**Human proteins in HIV-1 particle preparations from infected SupT1 T cells [1-186 of 372]**

SupT1, a CD4+ T-lymphoblastic cell line, was infected with an HIV-1 strain carrying an mCherry reporter expressed alongside Nef. Viral particles were pelleted from the culture supernatant through a sucrose cushion and analysed without UV cross-linking. Such preparations also pellet extracellular vesicles and cell debris, so not every host protein listed is packaged inside virions.

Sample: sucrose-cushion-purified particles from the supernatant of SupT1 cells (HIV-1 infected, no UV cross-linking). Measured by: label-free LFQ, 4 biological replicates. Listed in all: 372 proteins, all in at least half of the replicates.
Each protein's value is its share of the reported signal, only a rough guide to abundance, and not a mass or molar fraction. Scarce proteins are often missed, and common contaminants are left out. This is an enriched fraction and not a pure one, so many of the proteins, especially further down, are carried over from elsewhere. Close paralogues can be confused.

| Gene | Accession | Name | Abundance (%) | Found in |
| --- | --- | --- | --- | --- |
| CLTC | Q00610 | Clathrin heavy chain 1 | 11 | 4/4 |
| H4C1 | P62805 | Histone H4 | 11 | 4/4 |
| ACTB/ACTG1 | P60709 | Actin, cytoplasmic 1 | 8.4 | 4/4 |
| EEF1A1/EEF1A1P5 | P68104 | Elongation factor 1-alpha 1 | 4.5 | 4/4 |
| MYH9 | P35579 | Myosin-9 | 3.5 | 4/4 |
| MSN | P26038 | Moesin | 2.3 | 4/4 |
| PRPF8 | Q6P2Q9 | Pre-mRNA-processing-splicing factor 8 | 2.2 | 4/4 |
| RPS8 | P62241 | Small ribosomal subunit protein eS8 | 2.1 | 4/4 |
| H2BC13/H2BC15/H2BC9/… | Q99880 | Histone H2B type 1-L | 1.9 | 4/4 |
| HSPA8 | P11142 | Heat shock cognate 71 kDa protein | 1.8 | 4/4 |
| H1-4 | P10412 | Histone H1.4 | 1.8 | 4/4 |
| HSP90AB1 | P08238 | Heat shock protein HSP 90-beta | 1.5 | 4/4 |
| TUBA1B | P68363 | Tubulin alpha-1B chain | 1.4 | 4/4 |
| RPL3 | P39023 | Large ribosomal subunit protein uL3 | 1.4 | 4/4 |
| H1-5 | P16401 | Histone H1.5 | 1.4 | 4/4 |
| H3C1/H3-3A/H3C15/… | P68431 | Histone H3.1 | 1.3 | 4/4 |
| LNPEP | Q9UIQ6 | Leucyl-cystinyl aminopeptidase | 1.1 | 4/4 |
| UBB/RPS27A/UBA52/… | P0CG47 | Polyubiquitin-B | 0.98 | 4/4 |
| TOP1 | P11387 | DNA topoisomerase 1 | 0.92 | 4/4 |
| TLN1 | Q9Y490 | Talin-1 | 0.9 | 4/4 |
| SUPT16H | Q9Y5B9 | FACT complex subunit SPT16 | 0.88 | 4/4 |
| ATP1A1 | P05023 | Sodium/potassium-transporting ATPase subunit alpha-1 | 0.85 | 4/4 |
| CD82 | P27701 | CD82 antigen | 0.84 | 4/4 |
| CD47 | Q08722 | Leukocyte surface antigen CD47 | 0.83 | 4/4 |
| CD5 | P06127 | T-cell surface glycoprotein CD5 | 0.81 | 4/4 |
| RAB10 | P61026 | Ras-related protein Rab-10 | 0.78 | 4/4 |
| PRKDC | P78527 | DNA-dependent protein kinase catalytic subunit | 0.69 | 4/4 |
| GDI2 | P50395 | Rab GDP dissociation inhibitor beta | 0.67 | 4/4 |
| PPIA | P62937 | Peptidyl-prolyl cis-trans isomerase A | 0.65 | 4/4 |
| TFRC | P02786 | Transferrin receptor protein 1 | 0.61 | 4/4 |
| PDCD6IP | Q8WUM4 | Programmed cell death 6-interacting protein | 0.57 | 4/4 |
| HSP90AA1 | P07900 | Heat shock protein HSP 90-alpha | 0.57 | 4/4 |
| RPL27A | P46776 | Large ribosomal subunit protein uL15 | 0.53 | 4/4 |
| H2AC18/H2AC11/H2AJ/… | Q6FI13 | Histone H2A type 2-A | 0.52 | 4/4 |
| PKM | P14618 | Pyruvate kinase PKM | 0.49 | 4/4 |
| YWHAZ | P63104 | 14-3-3 protein zeta/delta | 0.48 | 4/4 |
| MOV10 | Q9HCE1 | Helicase MOV-10 | 0.48 | 4/4 |
| CD38 | P28907 | ADP-ribosyl cyclase/cyclic ADP-ribose hydrolase 1 | 0.47 | 4/4 |
| CXCR4 | P61073 | C-X-C chemokine receptor type 4 | 0.47 | 4/4 |
| GAPDH | P04406 | Glyceraldehyde-3-phosphate dehydrogenase | 0.46 | 4/4 |
| SSRP1 | Q08945 | FACT complex subunit SSRP1 | 0.45 | 4/4 |
| GNAI2 | P04899 | Guanine nucleotide-binding protein G(i) subunit alpha-2 | 0.45 | 4/4 |
| SNRNP70 | P08621 | U1 small nuclear ribonucleoprotein 70 kDa | 0.43 | 4/4 |
| RAB6A/RAB6B | P20340 | Ras-related protein Rab-6A | 0.42 | 4/4 |
| LDHB | P07195 | L-lactate dehydrogenase B chain | 0.4 | 4/4 |
| HNRNPU | Q00839 | Heterogeneous nuclear ribonucleoprotein U | 0.4 | 4/4 |
| ITGA4 | P13612 | Integrin alpha-4 | 0.4 | 4/4 |
| ANXA6 | P08133 | Annexin A6 | 0.39 | 4/4 |
| GSN | P06396 | Gelsolin | 0.38 | 4/4 |
| ITGB1 | P05556 | Integrin beta-1 | 0.37 | 4/4 |
| MYH10 | P35580 | Myosin-10 | 0.36 | 4/4 |
| RAB35 | Q15286 | Ras-related protein Rab-35 | 0.35 | 4/4 |
| ARF3/ARF1 | P61204 | ADP-ribosylation factor 3 | 0.35 | 4/4 |
| LCK | P06239 | Tyrosine-protein kinase Lck | 0.34 | 4/4 |
| CD59 | P13987 | CD59 glycoprotein | 0.33 | 4/4 |
| CD1B | P29016 | T-cell surface glycoprotein CD1b | 0.32 | 4/4 |
| CYFIP2 | Q96F07 | Cytoplasmic FMR1-interacting protein 2 | 0.32 | 4/4 |
| SLC29A1 | Q99808 | Equilibrative nucleoside transporter 1 | 0.29 | 4/4 |
| RAP1B/RAP1BL | P61224 | Ras-related protein Rap-1b | 0.28 | 4/4 |
| RAB7A | P51149 | Ras-related protein Rab-7a | 0.28 | 4/4 |
| IGSF8 | Q969P0 | Immunoglobulin superfamily member 8 | 0.28 | 4/4 |
| TOP2A | P11388 | DNA topoisomerase 2-alpha | 0.27 | 4/4 |
| RSL1D1 | O76021 | Ribosomal L1 domain-containing protein 1 | 0.25 | 4/4 |
| FLNA | P21333 | Filamin-A | 0.25 | 4/4 |
| EEF2 | P13639 | Elongation factor 2 | 0.24 | 4/4 |
| RAB11B/RAB11A | Q15907 | Ras-related protein Rab-11B | 0.24 | 4/4 |
| PTPRC | P08575 | Receptor-type tyrosine-protein phosphatase C | 0.23 | 4/4 |
| ENO1 | P06733 | Alpha-enolase | 0.23 | 4/4 |
| YWHAE | P62258 | 14-3-3 protein epsilon | 0.23 | 4/4 |
| BSG | P35613 | Basigin | 0.23 | 4/4 |
| CD55 | P08174 | Complement decay-accelerating factor | 0.23 | 4/4 |
| CD81 | P60033 | CD81 antigen | 0.22 | 4/4 |
| CFL1 | P23528 | Cofilin-1 | 0.22 | 4/4 |
| RPS6 | P62753 | Small ribosomal subunit protein eS6 | 0.21 | 4/4 |
| ADAM10 | O14672 | Disintegrin and metalloproteinase domain-containing protein 10 | 0.21 | 4/4 |
| FERMT3 | Q86UX7 | Fermitin family homolog 3 | 0.21 | 4/4 |
| ICAM2 | P13598 | Intercellular adhesion molecule 2 | 0.2 | 4/4 |
| RPL15 | P61313 | Large ribosomal subunit protein eL15 | 0.2 | 4/4 |
| TUBB/TUBB2B/TUBB2A | P07437 | Tubulin beta chain | 0.19 | 4/4 |
| LDHA | P00338 | L-lactate dehydrogenase A chain | 0.18 | 4/4 |
| ITGB3 | P05106 | Integrin beta-3 | 0.18 | 4/4 |
| SLC2A1 | P11166 | Solute carrier family 2, facilitated glucose transporter member 1 | 0.18 | 4/4 |
| FN1 | P02751 | Fibronectin | 0.18 | 4/4 |
| WDR1 | O75083 | WD repeat-containing protein 1 | 0.18 | 4/4 |
| CNP | P09543 | 2',3'-cyclic-nucleotide 3'-phosphodiesterase | 0.17 | 4/4 |
| MACROH2A1 | O75367 | Core histone macro-H2A.1 | 0.17 | 4/4 |
| GNB1 | P62873 | Guanine nucleotide-binding protein G(I)/G(S)/G(T) subunit beta-1 | 0.17 | 4/4 |
| RAB5C | P51148 | Ras-related protein Rab-5C | 0.17 | 4/4 |
| RPL6 | Q02878 | Large ribosomal subunit protein eL6 | 0.16 | 4/4 |
| AHCY | P23526 | Adenosylhomocysteinase | 0.16 | 4/4 |
| THBS1 | P07996 | Thrombospondin-1 | 0.16 | 4/4 |
| TUBA4A | P68366 | Tubulin alpha-4A chain | 0.15 | 4/4 |
| RPL5 | P46777 | Large ribosomal subunit protein uL18 | 0.15 | 4/4 |
| RPL4 | P36578 | Large ribosomal subunit protein uL4 | 0.15 | 4/4 |
| TSPAN14 | Q8NG11 | Tetraspanin-14 | 0.14 | 4/4 |
| SRSF2 | Q01130 | Serine/arginine-rich splicing factor 2 | 0.14 | 4/4 |
| CANX | P27824 | Calnexin | 0.14 | 3/4 |
| CD9 | P21926 | CD9 antigen | 0.14 | 4/4 |
| EIF4A1/EIF4A2 | P60842 | Eukaryotic initiation factor 4A-I | 0.14 | 4/4 |
| SLC7A5 | Q01650 | Large neutral amino acids transporter small subunit 1 | 0.13 | 4/4 |
| CCT8 | P50990 | T-complex protein 1 subunit theta | 0.13 | 4/4 |
| IFITM2/IFITM3/IFITM1 | Q01629 | Interferon-induced transmembrane protein 2 | 0.13 | 4/4 |
| RBM39 | Q14498 | RNA-binding protein 39 | 0.12 | 4/4 |
| NOP56 | O00567 | Nucleolar protein 56 | 0.12 | 4/4 |
| NCKAP1L | P55160 | Nck-associated protein 1-like | 0.12 | 4/4 |
| RPL19 | P84098 | Large ribosomal subunit protein eL19 | 0.12 | 3/4 |
| DDX21 | Q9NR30 | Nucleolar RNA helicase 2 | 0.12 | 4/4 |
| SRSF7 | Q16629 | Serine/arginine-rich splicing factor 7 | 0.12 | 4/4 |
| RAB8A | P61006 | Ras-related protein Rab-8A | 0.12 | 4/4 |
| RPL18 | Q07020 | Large ribosomal subunit protein eL18 | 0.12 | 4/4 |
| DYNC1H1 | Q14204 | Cytoplasmic dynein 1 heavy chain 1 | 0.12 | 4/4 |
| RNPS1 | Q15287 | RNA-binding protein with serine-rich domain 1 | 0.11 | 4/4 |
| F10 | P00742 | Coagulation factor X | 0.11 | 4/4 |
| ARPC2 | O15144 | Actin-related protein 2/3 complex subunit 2 | 0.11 | 3/4 |
| XRCC6 | P12956 | X-ray repair cross-complementing protein 6 | 0.11 | 4/4 |
| CORO1A | P31146 | Coronin-1A | 0.11 | 4/4 |
| TTYH3 | Q9C0H2 | Protein tweety homolog 3 | 0.11 | 4/4 |
| RPS3 | P23396 | Small ribosomal subunit protein uS3 | 0.11 | 4/4 |
| SLC1A5 | Q15758 | Neutral amino acid transporter B(0) | 0.11 | 4/4 |
| ACTR2 | P61160 | Actin-related protein 2 | 0.11 | 4/4 |
| GLG1 | Q92896 | Golgi apparatus protein 1 | 0.11 | 4/4 |
| ARPC4 | P59998 | Actin-related protein 2/3 complex subunit 4 | 0.11 | 4/4 |
| SNRNP200 | O75643 | U5 small nuclear ribonucleoprotein 200 kDa helicase | 0.1 | 4/4 |
| VCL | P18206 | Vinculin | 0.1 | 4/4 |
| LCP1 | P13796 | Plastin-2 | 0.1 | 4/4 |
| LUC7L2/FMC1 | Q9Y383 | Putative RNA-binding protein Luc7-like 2 | 0.1 | 4/4 |
| TRA2B | P62995 | Transformer-2 protein homolog beta | 0.1 | 4/4 |
| MAP4K4/MINK1/TNIK | O95819 | Mitogen-activated protein kinase kinase kinase kinase 4 | 0.099 | 3/4 |
| CD53 | P19397 | Leukocyte surface antigen CD53 | 0.098 | 3/4 |
| ANXA5 | P08758 | Annexin A5 | 0.094 | 4/4 |
| RPL7A | P62424 | Large ribosomal subunit protein eL8 | 0.094 | 4/4 |
| NOP58 | Q9Y2X3 | Nucleolar protein 58 | 0.09 | 4/4 |
| SRSF6 | Q13247 | Serine/arginine-rich splicing factor 6 | 0.089 | 4/4 |
| CD63 | P08962 | CD63 antigen | 0.089 | 3/4 |
| RPL7 | P18124 | Large ribosomal subunit protein uL30 | 0.089 | 4/4 |
| RALA/RALB | P11233 | Ras-related protein Ral-A | 0.087 | 4/4 |
| RAB1A | P62820 | Ras-related protein Rab-1A | 0.086 | 4/4 |
| SDCBP | O00560 | Syntenin-1 | 0.085 | 4/4 |
| SRP72 | O76094 | Signal recognition particle subunit SRP72 | 0.083 | 4/4 |
| GNAS | P63092 | Guanine nucleotide-binding protein G(s) subunit alpha isoforms short | 0.083 | 4/4 |
| NCL | P19338 | Nucleolin | 0.082 | 4/4 |
| CCT4 | P50991 | T-complex protein 1 subunit delta | 0.08 | 4/4 |
| DHX9 | Q08211 | ATP-dependent RNA helicase A | 0.08 | 4/4 |
| MCAM | P43121 | Cell surface glycoprotein MUC18 | 0.079 | 4/4 |
| CAPZB | P47756 | F-actin-capping protein subunit beta | 0.078 | 3/4 |
| CCT2 | P78371 | T-complex protein 1 subunit beta | 0.078 | 4/4 |
| XRCC5 | P13010 | X-ray repair cross-complementing protein 5 | 0.077 | 4/4 |
| SEMA7A | O75326 | Semaphorin-7A | 0.076 | 4/4 |
| MPZL1 | O95297 | Myelin protein zero-like protein 1 | 0.073 | 4/4 |
| SLC16A1 | P53985 | Monocarboxylate transporter 1 | 0.072 | 3/4 |
| STOM | P27105 | Stomatin | 0.071 | 4/4 |
| DHX15 | O43143 | ATP-dependent RNA helicase DHX15 | 0.071 | 4/4 |
| HSPA1B/HSPA1A | P0DMV9 | Heat shock 70 kDa protein 1B | 0.07 | 4/4 |
| GPI | P06744 | Glucose-6-phosphate isomerase | 0.07 | 4/4 |
| RPS9 | P46781 | Small ribosomal subunit protein uS4 | 0.07 | 4/4 |
| SRRM2 | Q9UQ35 | Serine/arginine repetitive matrix protein 2 | 0.068 | 4/4 |
| BROX | Q5VW32 | BRO1 domain-containing protein BROX | 0.068 | 4/4 |
| CD48 | P09326 | CD48 antigen | 0.067 | 4/4 |
| HLA-A | P04439 | HLA class I histocompatibility antigen, A alpha chain | 0.066 | 4/4 |
| CDC42 | P60953 | Cell division control protein 42 homolog | 0.066 | 3/4 |
| NOLC1 | Q14978 | Nucleolar and coiled-body phosphoprotein 1 | 0.066 | 4/4 |
| RAB8B | Q92930 | Ras-related protein Rab-8B | 0.066 | 4/4 |
| CDK17/CDK18/CDK16 | Q00537 | Cyclin-dependent kinase 17 | 0.063 | 3/4 |
| EIF3C/EIF3CL | Q99613 | Eukaryotic translation initiation factor 3 subunit C | 0.061 | 4/4 |
| RAB1B | Q9H0U4 | Ras-related protein Rab-1B | 0.06 | 4/4 |
| VPS35 | Q96QK1 | Vacuolar protein sorting-associated protein 35 | 0.059 | 4/4 |
| CD8B/CD8B2 | P10966 | T-cell surface glycoprotein CD8 beta chain | 0.059 | 4/4 |
| CD46 | P15529 | Membrane cofactor protein | 0.058 | 4/4 |
| DOCK2 | Q92608 | Dedicator of cytokinesis protein 2 | 0.058 | 4/4 |
| HNRNPC | P07910 | Heterogeneous nuclear ribonucleoproteins C1/C2 | 0.056 | 4/4 |
| SLC44A2 | Q8IWA5 | Choline transporter-like protein 2 | 0.056 | 4/4 |
| PARP1 | P09874 | Poly [ADP-ribose] polymerase 1 | 0.056 | 4/4 |
| EFTUD2 | Q15029 | 116 kDa U5 small nuclear ribonucleoprotein component | 0.056 | 4/4 |
| EIF3A | Q14152 | Eukaryotic translation initiation factor 3 subunit A | 0.055 | 3/4 |
| YKT6 | O15498 | Synaptobrevin homolog YKT6 | 0.055 | 4/4 |
| GPC1 | P35052 | Glypican-1 | 0.054 | 4/4 |
| MYH14 | Q7Z406 | Myosin-14 | 0.052 | 2/4 |
| CCT7 | Q99832 | T-complex protein 1 subunit eta | 0.051 | 4/4 |
| CCT3 | P49368 | T-complex protein 1 subunit gamma | 0.051 | 4/4 |
| COMP | P49747 | Cartilage oligomeric matrix protein | 0.051 | 4/4 |
| ARHGDIB | P52566 | Rho GDP-dissociation inhibitor 2 | 0.051 | 4/4 |
| HNRNPM | P52272 | Heterogeneous nuclear ribonucleoprotein M | 0.051 | 4/4 |
| SPN | P16150 | Leukosialin | 0.05 | 3/4 |
| PACSIN2 | Q9UNF0 | Protein kinase C and casein kinase substrate in neurons protein 2 | 0.05 | 3/4 |
| ULBP2 | Q9BZM5 | UL16-binding protein 2 | 0.049 | 3/4 |
| CD8A | P01732 | T-cell surface glycoprotein CD8 alpha chain | 0.049 | 4/4 |

Several host proteins known to be incorporated into HIV-1 particles appear, including cyclophilin A (PPIA), the ESCRT-associated protein ALIX (PDCD6IP) and the helicase MOV10. T-cell surface proteins such as CD5, CD47, CD82, CXCR4 and integrins alpha-4 and beta-1 fit the host-derived viral envelope. Abundant histones, ribosomal and cytoskeletal proteins probably come partly from vesicles or debris that co-sediment with particles, and viral proteins are not part of this list.